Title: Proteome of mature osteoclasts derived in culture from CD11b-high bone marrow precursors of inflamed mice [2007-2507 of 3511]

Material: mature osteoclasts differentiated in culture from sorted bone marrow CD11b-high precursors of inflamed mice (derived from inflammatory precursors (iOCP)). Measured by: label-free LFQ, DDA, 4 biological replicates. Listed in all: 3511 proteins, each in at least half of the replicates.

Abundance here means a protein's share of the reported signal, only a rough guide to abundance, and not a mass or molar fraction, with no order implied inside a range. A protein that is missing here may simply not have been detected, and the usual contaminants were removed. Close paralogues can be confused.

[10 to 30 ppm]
  Aatf – Protein AATF
  Abcb8 – Mitochondrial potassium channel ATP-binding subunit
  Abraxas2 – BRISC complex subunit Abraxas 2
  Acad10 – Acyl-CoA dehydrogenase family member 10
  Acad11 – Acyl-CoA dehydrogenase family member 11
  Acot8 – Acyl-coenzyme A thioesterase 8
  Acp2 – Lysosomal acid phosphatase
  Actr1b – Beta-centractin
  Adam10 – Disintegrin and metalloproteinase domain-containing protein 10
  Adgre1 – Adhesion G protein-coupled receptor E1
  Afdn – Afadin
  Afg1l – AFG1-like ATPase
  Aga – N(4)-(beta-N-acetylglucosaminyl)-L-asparaginase
  Agap3 – Arf-GAP with GTPase, ANK repeat and PH domain-containing protein 3
  Agfg2 – Arf-GAP domain and FG repeat-containing protein 2
  Aifm2 – Ferroptosis suppressor protein 1
  Akap6 – A-kinase anchor protein 6
  Akr1b7 – Aldo-keto reductase family 1 member B7
  Amfr – E3 ubiquitin-protein ligase AMFR
  Ano10 – Anoctamin-10
  Apmap – Adipocyte plasma membrane-associated protein
  Appl1 – DCC-interacting protein 13-alpha
  Arhgap17 – Rho GTPase-activating protein 17
  Arhgap18 – Rho GTPase-activating protein 18
  Arhgap45 – Rho GTPase-activating protein 45
  Arl6ip5 – PRA1 family protein 3
  Armc1 – Armadillo repeat-containing protein 1
  Arpin – Arpin
  Arrb1 – Beta-arrestin-1
  Arsa – Arylsulfatase A
  Atg3 – Ubiquitin-like-conjugating enzyme ATG3
  Atp2c1 – Calcium-transporting ATPase type 2C member 1
  Atxn10 – Ataxin-10
  Auh – Methylglutaconyl-CoA hydratase, mitochondrial
  B4galnt1 – Beta-1,4 N-acetylgalactosaminyltransferase 1
  Babam1 – BRISC and BRCA1-A complex member 1
  Baz2b – Bromodomain adjacent to zinc finger domain protein 2B
  Bcas2 – Pre-mRNA-splicing factor SPF27
  Bckdk – Branched-chain alpha-ketoacid dehydrogenase kinase
  Blmh – Bleomycin hydrolase
  Bola3 – BolA-like protein 3
  Bphl – Serine hydrolase BPHL
  Bri3bp – BRI3-binding protein
  Bysl – Bystin
  Cactin – Splicing factor Cactin
  Casp3 – Caspase-3
  Cbr1 – Carbonyl reductase [NADPH] 1
  Cbx5 – Chromobox protein homolog 5
  Ccdc158 – Coiled-coil domain-containing protein 158
  Ccdc22 – Coiled-coil domain-containing protein 22
  Cd180 – CD180 antigen
  Cd200 – OX-2 membrane glycoprotein
  Cdc42bpb – Serine/threonine-protein kinase MRCK beta
  Cdk11b – Cyclin-dependent kinase 11B
  Chid1 – Chitinase domain-containing protein 1
  Ciapin1 – Anamorsin
  Ckap5 – Cytoskeleton-associated protein 5
  Ckmt1 – Creatine kinase U-type, mitochondrial
  Clasp1 – CLIP-associating protein 1
  Clec12a – C-type lectin domain family 12 member A
  Clec4a – C-type lectin domain family 4 member A
  Cln8 – Protein CLN8
  Clpb – Mitochondrial disaggregase
  Clptm1l – Lipid scramblase CLPTM1L
  Cltb – Clathrin light chain B
  Cmc2 – COX assembly mitochondrial protein 2 homolog
  Cnot1 – CCR4-NOT transcription complex subunit 1
  Coa6 – Cytochrome c oxidase assembly factor 6 homolog
  Cog5 – Conserved oligomeric Golgi complex subunit 5
  Comt – Catechol O-methyltransferase
  Copg2 – Coatomer subunit gamma-2
  Coq3 – Ubiquinone biosynthesis O-methyltransferase, mitochondrial
  Cox20 – Cytochrome c oxidase assembly protein COX20, mitochondrial
  Cox7c – Cytochrome c oxidase subunit 7C, mitochondrial
  Cpne2 – Copine-2
  Cpne3 – Copine-3
  Cpsf1 – Cleavage and polyadenylation specificity factor subunit 1
  Cpsf2 – Cleavage and polyadenylation specificity factor subunit 2
  Cpsf3 – Cleavage and polyadenylation specificity factor subunit 3
  Cpsf6 – Cleavage and polyadenylation specificity factor subunit 6
  Creb1 – Cyclic AMP-responsive element-binding protein 1
  Creld2 – Protein disulfide isomerase Creld2
  Cryzl2 – Quinone oxidoreductase-like protein 2
  Csk – Tyrosine-protein kinase CSK
  Ctcf – Transcriptional repressor CTCF
  Ctdp1 – RNA polymerase II subunit A C-terminal domain phosphatase
  Ctnnbl1 – Beta-catenin-like protein 1
  Ctnnd1 – Catenin delta-1
  Ctsh – Pro-cathepsin H
  Cttnbp2nl – CTTNBP2 N-terminal-like protein
  Cul1 – Cullin-1
  Cul2 – Cullin-2
  Cul3 – Cullin-3
  Cybb – NADPH oxidase 2
  Cyp20a1 – Cytochrome P450 20A1
  Cyth4 – Cytohesin-4
  Dcaf8 – DDB1- and CUL4-associated factor 8
  Dctn4 – Dynactin subunit 4
  Ddi2 – Protein DDI1 homolog 2
  Ddx27 – Probable ATP-dependent RNA helicase DDX27
  Ddx41 – Probable ATP-dependent RNA helicase DDX41
  Ddx42 – ATP-dependent RNA helicase DDX42
  Ddx56 – Probable ATP-dependent RNA helicase DDX56
  Derl1 – Derlin-1
  Derl2 – Derlin-2
  Dgkz – Diacylglycerol kinase zeta
  Dhfr – Dihydrofolate reductase
  Dhodh – Dihydroorotate dehydrogenase (quinone), mitochondrial
  Dhrs7 – Dehydrogenase/reductase SDR family member 7
  Diaph1 – Protein diaphanous homolog 1
  Dis3 – Exosome complex exonuclease RRP44
  Dnajb14 – DnaJ homolog subfamily B member 14
  Dnajc10 – DnaJ homolog subfamily C member 10
  Dnajc2 – DnaJ homolog subfamily C member 2
  Dnajc7 – DnaJ homolog subfamily C member 7
  Dnttip2 – Deoxynucleotidyltransferase terminal-interacting protein 2
  Dock2 – Dedicator of cytokinesis protein 2
  Dpy30 – Protein dpy-30 homolog
  Dynll2 – Dynein light chain 2, cytoplasmic
  Dynlt1 – Dynein light chain Tctex-type 1
  Edf1 – Endothelial differentiation-related factor 1
  Eeig1 – Early estrogen-induced gene 1 protein
  Efl1 – Elongation factor-like GTPase 1
  Ehhadh – Peroxisomal bifunctional enzyme
  Eif2b3 – Translation initiation factor eIF2B subunit gamma
  Eif4a2 – Eukaryotic initiation factor 4A-II
  Eif4ebp1 – Eukaryotic translation initiation factor 4E-binding protein 1
  Emc4 – ER membrane protein complex subunit 4
  Epb41 – Protein 4.1
  Epn1 – Epsin-1
  Erlin1 – Erlin-1
  Exoc2 – Exocyst complex component 2
  Exosc10 – Exosome complex component 10
  Exosc3 – Exosome complex component RRP40
  Exosc6 – Exosome complex component MTR3
  Ezh2 – Histone-lysine N-methyltransferase EZH2
  F13a1 – Coagulation factor XIII A chain
  Faf1 – FAS-associated factor 1
  Fam241a – Uncharacterized protein FAM241A
  Fam98b – Protein FAM98B
  Far1 – Fatty acyl-CoA reductase 1
  Fblim1 – Filamin-binding LIM protein 1
  Fchsd2 – F-BAR and double SH3 domains protein 2
  Fen1 – Flap endonuclease 1
  Flad1 – FAD synthase
  Fosl2 – Fos-related antigen 2
  FRRS1 – Ferric-chelate reductase 1
  Fryl – FRY like transcription coactivator
  Galk1 – Galactokinase
  Gapvd1 – GTPase-activating protein and VPS9 domain-containing protein 1
  Gltp – Glycolipid transfer protein
  Glyr1 – Cytokine-like nuclear factor N-PAC
  Gmppb – Mannose-1-phosphate guanylyltransferase catalytic subunit beta
  Gmpr2 – GMP reductase 2
  Gnas – Guanine nucleotide-binding protein G(s) subunit alpha isoforms XLas
  Gnl2 – Nucleolar GTP-binding protein 2
  Gnptab – N-acetylglucosamine-1-phosphotransferase subunits alpha/beta
  Golt1b – Vesicle transport protein GOT1B
  Gorasp2 – Golgi reassembly-stacking protein 2
  Gpd1l – Glycerol-3-phosphate dehydrogenase 1-like protein
  Gpr137b – Integral membrane protein GPR137B
  Grk2 – Beta-adrenergic receptor kinase 1
  Grwd1 – Glutamate-rich WD repeat-containing protein 1
  Gsk3b – Glycogen synthase kinase-3 beta
  H2-Q4 – Histocompatibility 2, Q region locus 4
  Hars2 – Histidine--tRNA ligase, mitochondrial
  Hectd3 – E3 ubiquitin-protein ligase HECTD3
  Hgsnat – Heparan-alpha-glucosaminide N-acetyltransferase
  Hibch – 3-hydroxyisobutyryl-CoA hydrolase, mitochondrial
  Hmgn1 – Non-histone chromosomal protein HMG-14
  Hnrnph3 – Heterogeneous nuclear ribonucleoprotein H3
  Hras/Kras – GTPase HRas
  Hs2st1 – Heparan sulfate 2-O-sulfotransferase 1
  Hsdl1 – Inactive hydroxysteroid dehydrogenase-like protein 1
  Hspa14 – Heat shock 70 kDa protein 14
  Hspa4l – Heat shock 70 kDa protein 4L
  Hspbp1 – Hsp70-binding protein 1
  Hsph1 – Heat shock protein 105 kDa
  Htatsf1 – 17S U2 SnRNP complex component HTATSF1
  Ikbkg – NF-kappa-B essential modulator
  Imp3 – U3 small nucleolar ribonucleoprotein protein IMP3
  Imp4 – U3 small nucleolar ribonucleoprotein protein IMP4
  Impa2 – Inositol monophosphatase 2
  Impdh1 – Inosine-5'-monophosphate dehydrogenase 1
  Ints3 – Integrator complex subunit 3
  Isca1 – Iron-sulfur cluster assembly 1 homolog, mitochondrial
  Isg15 – Ubiquitin-like protein ISG15
  Ist1 – IST1 homolog
  Itga5 – Integrin alpha-5
  Jpt2 – Jupiter microtubule associated homolog 2
  Junb – Transcription factor JunB
  Klc1 – Kinesin light chain 1
  Kri1 – Protein KRI1 homolog
  Krr1 – KRR1 small subunit processome component homolog
  Lactb2 – Endoribonuclease LACTB2
  Larp7 – La-related protein 7
  Lat2 – Linker for activation of T-cells family member 2
  Ldah – Lipid droplet-associated hydrolase
  Lemd2 – LEM domain-containing protein 2
  Limd1 – LIM domain-containing protein 1
  Lin7c/Lin7a – Protein lin-7 homolog C
  Lmbrd1 – Lysosomal cobalamin transport escort protein LMBD1
  Lmf2 – Lipase maturation factor 2
  Lpcat4 – Lysophospholipid acyltransferase LPCAT4
  Lpxn – Leupaxin
  Lrch1 – Leucine-rich repeat and calponin homology domain-containing protein 1
  Lsm2 – U6 snRNA-associated Sm-like protein LSm2
  Lsm8 – U6 snRNA-associated Sm-like protein LSm8
  Magt1 – Dolichyl-diphosphooligosaccharide--protein glycosyltransferase subunit MAGT1
  Man2b2 – Epididymis-specific alpha-mannosidase
  Man2c1 – Alpha-mannosidase 2C1
  Map7d1 – MAP7 domain-containing protein 1
  Mapk14 – Mitogen-activated protein kinase 14
  Mapk3 – Mitogen-activated protein kinase 3
  Mapkapk2 – MAP kinase-activated protein kinase 2
  Matk – Megakaryocyte-associated tyrosine-protein kinase
  Mccc1 – Methylcrotonoyl-CoA carboxylase subunit alpha, mitochondrial
  Mcm4 – DNA replication licensing factor MCM4
  Mcts1/Mcts2 – Malignant T-cell-amplified sequence 1
  Mcu – Calcium uniporter protein, mitochondrial
  Mesd – LRP chaperone MESD
  Metap1 – Methionine aminopeptidase 1
  Mfap1b/Mfap1a – Microfibrillar-associated protein 1B
  Mfn2 – Mitofusin-2
  Mia2 – Melanoma inhibitory activity protein 2
  Mki67 – Proliferation marker protein Ki-67
  Mob1a/Mob1b – MOB kinase activator 1A
  Mrpl10 – Large ribosomal subunit protein uL10m
  Mrpl11 – Large ribosomal subunit protein uL11m
  Mrpl14 – Large ribosomal subunit protein uL14m
  Mrpl16 – Large ribosomal subunit protein uL16m
  Mrpl17 – Large ribosomal subunit protein bL17m
  Mrpl27 – Large ribosomal subunit protein bL27m
  Mrpl28 – Large ribosomal subunit protein bL28m
  Mrpl33 – Large ribosomal subunit protein bL33m
  Mrpl43 – Large ribosomal subunit protein mL43
  Mrpl49 – Large ribosomal subunit protein mL49
  Mrpl52 – Large ribosomal subunit protein mL52
  Mrpl54 – Large ribosomal subunit protein mL54
  Mrpl55 – Large ribosomal subunit protein mL55
  Mrpl58 – Large ribosomal subunit protein mL62
  Mrps11 – Small ribosomal subunit protein uS11m
  Mrps14 – Small ribosomal subunit protein uS14m
  Mrps16 – Small ribosomal subunit protein bS16m
  Mrps18a – Large ribosomal subunit protein mL66
  Mrps21 – Small ribosomal subunit protein bS21m
  Mrps24 – Small ribosomal subunit protein uS3m
  Mrps25 – Small ribosomal subunit protein mS25
  Mrps28 – Small ribosomal subunit protein bS1m
  Mrps6 – Small ribosomal subunit protein bS6m
  Mrrf – Ribosome-recycling factor, mitochondrial
  Mrto4 – mRNA turnover protein 4 homolog
  Msr1 – Macrophage scavenger receptor types I and II
  Msra – Mitochondrial peptide methionine sulfoxide reductase
  Mtfr1l – Mitochondrial fission regulator 1-like
  Mtif2 – Translation initiation factor IF-2, mitochondrial
  Mtss1 – Protein MTSS 1
  Nagk – N-acetyl-D-glucosamine kinase
  Nagpa – N-acetylglucosamine-1-phosphodiester alpha-N-acetylglucosaminidase
  Naxd – ATP-dependent (S)-NAD(P)H-hydrate dehydratase
  Nbas – Neuroblastoma amplified sequence
  Ncbp1 – Nuclear cap-binding protein subunit 1
  Ncbp2as2 – Ncbp2 antisense 2 (head to head)
  Ndc1 – Nucleoporin NDC1
  Ndrg3 – Protein NDRG3
  Nedd1 – Protein NEDD1
  Nek9 – Serine/threonine-protein kinase Nek9
  Nenf – Neudesin
  Nfkb2 – Nuclear factor NF-kappa-B p100 subunit
  Nhsl3 – NHS-like protein 3
  Nif3l1 – NIF3-like protein 1
  Nit2 – Omega-amidase NIT2
  Nlrx1 – NLR family member X1
  Noc2l – Nucleolar complex protein 2 homolog
  Nol10 – Nucleolar protein 10
  Nol11 – Nucleolar protein 11
  Nop14 – Nucleolar protein 14
  Nop16 – Nucleolar protein 16
  Nrp2 – Neuropilin-2
  Nt5c – 5'(3')-deoxyribonucleotidase, cytosolic type
  Nubp2 – Cytosolic Fe-S cluster assembly factor NUBP2
  Nucb2 – Nucleobindin-2
  Nudt5 – ADP-sugar pyrophosphatase
  Numb – Protein numb homolog
  Nup188 – Nucleoporin NUP188
  Nup210 – Nuclear pore membrane glycoprotein 210
  Nup37 – Nucleoporin Nup37
  Nup54 – Nuclear pore complex protein Nup54
  Nxf1 – Nuclear RNA export factor 1
  Ocstamp – Osteoclast stimulatory transmembrane protein
  Ormdl3 – ORM1-like protein 3
  Os9 – Protein OS-9
  Parl – Presenilin-associated rhomboid-like protein, mitochondrial
  Parp4 – Protein mono-ADP-ribosyltransferase PARP4
  Pbdc1 – Protein PBDC1
  Pbrm1 – Protein polybromo-1
  Pcbd2 – Pterin-4-alpha-carbinolamine dehydratase 2
  Pdcd10 – Programmed cell death protein 10
  Pdcd4 – Programmed cell death protein 4
  Pde2a – cGMP-dependent 3',5'-cyclic phosphodiesterase
  Pdk3 – [Pyruvate dehydrogenase (acetyl-transferring)] kinase isozyme 3, mitochondrial
  Pds5b – Sister chromatid cohesion protein PDS5 homolog B
  Pex14 – Peroxisomal membrane protein PEX14
  Pex16 – Peroxisomal membrane protein PEX16
  Pfdn1 – Prefoldin subunit 1
  Pfdn6 – Prefoldin subunit 6
  Pgp – Glycerol-3-phosphate phosphatase
  Pi4ka – Phosphatidylinositol 4-kinase alpha
  Pigt – GPI-anchor transamidase component PIGT
  Pik3ap1 – Phosphoinositide 3-kinase adapter protein 1
  Pik3r1 – Phosphatidylinositol 3-kinase regulatory subunit alpha
  Pin1 – Peptidyl-prolyl cis-trans isomerase NIMA-interacting 1
  Pip4k2b – Phosphatidylinositol 5-phosphate 4-kinase type-2 beta
  Pitpnb – Phosphatidylinositol transfer protein beta isoform
  Plekhm1 – Pleckstrin homology domain-containing family M member 1
  Plgrkt – Plasminogen receptor (KT)
  Plod1 – Procollagen-lysine,2-oxoglutarate 5-dioxygenase 1
  Plxnd1 – Plexin-D1
  Pmm2 – Phosphomannomutase 2
  Pofut2 – GDP-fucose protein O-fucosyltransferase 2
  Polr2c – DNA-directed RNA polymerase II subunit RPB3
  Pon2 – Serum paraoxonase/arylesterase 2
  Ppp1cb – Serine/threonine-protein phosphatase PP1-beta catalytic subunit
  Ppp1r12a – Protein phosphatase 1 regulatory subunit 12A
  Ppp1r7 – Protein phosphatase 1 regulatory subunit 7
  Ppp1r9b – Neurabin-2
  Ppp2r5d – Serine/threonine-protein phosphatase 2A 56 kDa regulatory subunit
  Ppp4r3a – Serine/threonine-protein phosphatase 4 regulatory subunit 3A
  Ppp6c – Serine/threonine-protein phosphatase 6 catalytic subunit
  Ppp6r1 – Serine/threonine-protein phosphatase 6 regulatory subunit 1
  Prcp – Lysosomal Pro-X carboxypeptidase
  Preb – Guanine nucleotide-exchange factor SEC12
  Prex1 – Phosphatidylinositol 3,4,5-trisphosphate-dependent Rac exchanger 1 protein
  Prkaa1 – 5'-AMP-activated protein kinase catalytic subunit alpha-1
  Prmt5 – Protein arginine N-methyltransferase 5
  Prp4k – Serine/threonine-protein kinase PRP4 homolog
  Prpf38b – Pre-mRNA-splicing factor 38B
  Prrc2a – Protein PRRC2A
  Psen1 – Presenilin-1
  Psmb9 – Proteasome subunit beta type-9
  Pter – N-acetyltaurine hydrolase
  Ptgr1 – Prostaglandin reductase 1
  Ptk2b – Protein-tyrosine kinase 2-beta
  Ptpmt1 – Phosphatidylglycerophosphatase and protein-tyrosine phosphatase 1
  Ptprj – Receptor-type tyrosine-protein phosphatase eta
  Pum3 – Pumilio homolog 3
  Pym1 – Partner of Y14 and mago
  Q3UE31 – Uncharacterized protein KIAA0930 homolog
  Q6PIU9 – Uncharacterized protein FLJ45252 homolog
  QNG1 – Queuosine 5'-phosphate N-glycosylase/hydrolase
  Rab38 – Ras-related protein Rab-38
  Rab3gap1 – Rab3 GTPase-activating protein catalytic subunit
  Rab9a – Ras-related protein Rab-9A
  Rad50 – DNA repair protein RAD50
  Rangap1 – Ran GTPase-activating protein 1
  Rap2b – Ras-related protein Rap-2b
  Rars2 – Probable arginine--tRNA ligase, mitochondrial
  Rbm10 – RNA-binding protein 10
  Rbm15 – RNA-binding protein 15
  Rbm17 – Splicing factor 45
  Rbm22 – Pre-mRNA-splicing factor RBM22
  Rbm26 – RNA-binding protein 26
  Rdh11 – Retinol dehydrogenase 11
  Rheb – GTP-binding protein Rheb
  Rhot2 – Mitochondrial Rho GTPase 2
  Riox2 – Ribosomal oxygenase 2
  Ripk1 – Receptor-interacting serine/threonine-protein kinase 1
  Ripk3 – Receptor-interacting serine/threonine-protein kinase 3
  Rmdn1 – Regulator of microtubule dynamics protein 1
  Rnf13 – E3 ubiquitin-protein ligase RNF13
  Rnmt – mRNA cap guanine-N(7) methyltransferase
  Rpl7l1 – Large ribosomal subunit protein uL30-like 1
  Rpp30 – Ribonuclease P protein subunit p30
  Rprd1b – Regulation of nuclear pre-mRNA domain-containing protein 1B
  Rragc/Rragd – Ras-related GTP-binding protein C
  Rrm1 – Ribonucleoside-diphosphate reductase large subunit
  Rrp7a – Ribosomal RNA-processing protein 7 homolog A
  Rufy4 – RUN and FYVE domain-containing protein 4
  Sar1a – Small COPII coat GTPase SAR1A
  Sdhaf2 – Succinate dehydrogenase assembly factor 2, mitochondrial
  Sec23a – Protein transport protein Sec23A
  Sec24d – SEC24 homolog D, COPII coat complex component
  Sephs1 – Selenide, water dikinase 1
  Serhl – Serine hydrolase-like protein
  Serpinb6b – NK13
  Sf3b4 – Splicing factor 3B subunit 4
  Sf3b6 – Splicing factor 3B subunit 6
  Shmt1 – Serine hydroxymethyltransferase, cytosolic
  Siglec1 – Sialoadhesin
  Skic8 – Superkiller complex protein 8
  Slc11a2 – Natural resistance-associated macrophage protein 2
  Slc29a1 – Equilibrative nucleoside transporter 1
  Slc33a1 – Acetyl-coenzyme A transporter 1
  Slc35e1 – Solute carrier family 35 member E1
  Slc44a1 – Choline transporter-like protein 1
  Slc7a5 – Large neutral amino acids transporter small subunit 1
  Sltm – SAFB-like transcription modulator
  Smap1 – Stromal membrane-associated protein 1
  Smap2 – Stromal membrane-associated protein 2
  Smarcb1 – SWI/SNF-related matrix-associated actin-dependent regulator of chromatin subfamily B member 1
  Smarcc1 – SWI/SNF complex subunit SMARCC1
  Smc4 – Structural maintenance of chromosomes protein 4
  Sms – Spermine synthase
  Snrpc – U1 small nuclear ribonucleoprotein C
  Snx10 – Sorting nexin-10
  Snx12 – Sorting nexin-12
  Snx27 – Sorting nexin-27
  Snx8 – Sorting nexin-8
  Sppl2a – Signal peptide peptidase-like 2A
  Srgap2 – SLIT-ROBO Rho GTPase-activating protein 2
  Srp14 – Signal recognition particle 14 kDa protein
  St7 – Suppressor of tumorigenicity 7 protein
  Stag1 – Cohesin subunit SA-1
  Stag2 – Cohesin subunit SA-2
  Stam2 – Signal transducing adapter molecule 2
  Stard3 – StAR-related lipid transfer protein 3
  Stat3 – Signal transducer and activator of transcription 3
  Steap4 – Metalloreductase STEAP4
  Stim1 – Stromal interaction molecule 1
  Stx5 – Syntaxin-5
  Sun1 – SUN domain-containing protein 1
  Supt6h – Transcription elongation factor SPT6
  Surf6 – Surfeit locus protein 6
  Syne1 – Nesprin-1
  Synj2bp – Synaptojanin-2-binding protein
  Taf15 – TAF15 RNA polymerase II, TATA box binding protein (TBP)-associated factor
  Tank – TRAF family member-associated NF-kappa-B activator
  Taok3 – Serine/threonine-protein kinase TAO3
  Tbc1d10b – TBC1 domain family member 10B
  Tbc1d15 – TBC1 domain family member 15
  Tbc1d5 – TBC1 domain family member 5
  Tbxas1 – Thromboxane-A synthase
  Tcea1 – Transcription elongation factor A protein 1
  Tex10 – Testis-expressed protein 10
  Tex264 – Testis-expressed protein 264 homolog
  Tgfbr1 – TGF-beta receptor type-1
  Thoc1 – THO complex subunit 1
  Tial1 – Nucleolysin TIAR
  Timmdc1 – Complex I assembly factor TIMMDC1, mitochondrial
  Tma7 – Translation machinery-associated protein 7
  Tmed5 – Transmembrane emp24 domain-containing protein 5
  Tmem120a – Transmembrane protein 120A
  Tmem165 – Putative divalent cation/proton antiporter TMEM165
  Tmem19 – Transmembrane protein 19
  Tmem70 – Transmembrane protein 70, mitochondrial
  Tmx4 – Thioredoxin-related transmembrane protein 4
  Tnpo3 – Transportin-3
  Tollip – Toll-interacting protein
  Topbp1 – DNA topoisomerase 2-binding protein 1
  Tor1aip2 – Torsin-1A-interacting protein 2
  Tor4a – Torsin-4A
  Trappc8
  Trex1 – Three-prime repair exonuclease 1
  Trip10 – Cdc42-interacting protein 4
  Trip11 – Thyroid hormone receptor interactor 11
  Trmt112 – Multifunctional methyltransferase subunit TRM112-like protein
  Trmt2a – tRNA (uracil-5-)-methyltransferase homolog A
  Tsg101 – Tumor susceptibility gene 101 protein
  Tst – Thiosulfate sulfurtransferase
  Txlna – Alpha-taxilin
  Tyrobp – TYRO protein tyrosine kinase-binding protein
  Ube2i – SUMO-conjugating enzyme UBC9
  Ube2m – NEDD8-conjugating enzyme Ubc12
  Ube2v2 – Ubiquitin-conjugating enzyme E2 variant 2
  Ube3a – Ubiquitin-protein ligase E3A
  Ubr5 – E3 ubiquitin-protein ligase UBR5
  Ufd1 – Ubiquitin recognition factor in ER-associated degradation protein 1
  Ufl1 – E3 UFM1-protein ligase 1
  Ufsp2 – Ufm1-specific protease 2
  Uqcc2 – Ubiquinol-cytochrome c reductase complex assembly factor 2
  Usp15 – Ubiquitin carboxyl-terminal hydrolase 15
  Usp24 – Ubiquitin carboxyl-terminal hydrolase 24
  Usp9x – Ubiquitin carboxyl-terminal hydrolase 9X
  Utp18 – U3 small nucleolar RNA-associated protein 18 homolog
  Utp6 – U3 small nucleolar RNA-associated protein 6 homolog
  Vamp4 – Vesicle-associated membrane protein 4
  Vbp1 – Prefoldin subunit 3
  Vkorc1l1 – Vitamin K epoxide reductase complex subunit 1-like protein 1
  Vps25 – Vacuolar protein-sorting-associated protein 25
  Vps45 – Vacuolar protein sorting-associated protein 45
  Washc2 – WASH complex subunit 2
  Wbp11 – WW domain-binding protein 11
  Wdr12 – Ribosome biogenesis protein WDR12
  Wdr26 – WD repeat-containing protein 26
  Wdr41 – WD repeat-containing protein 41
  Wdr75 – WD repeat-containing protein 75
  Wdr82 – WD repeat-containing protein 82
  Wipi2 – WD repeat domain phosphoinositide-interacting protein 2
  Xab2 – Pre-mRNA-splicing factor SYF1
  Xdh – Xanthine dehydrogenase/oxidase
  Xrn1 – 5'-3' exoribonuclease 1
  Yipf3 – Protein YIPF3
  Ykt6 – Synaptobrevin homolog YKT6
  Zc3h18 – Zinc finger CCCH domain-containing protein 18
  Zcchc8 – Zinc finger CCHC domain-containing protein 8
  Zfp951 – Zinc finger protein 951
  Zfpl1 – Zinc finger protein-like 1
  Zfr – Zinc finger RNA-binding protein
  Znf207 – BUB3-interacting and GLEBS motif-containing protein ZNF207
  Znfx1 – NFX1-type zinc finger-containing protein 1
  Zyx – Zyxin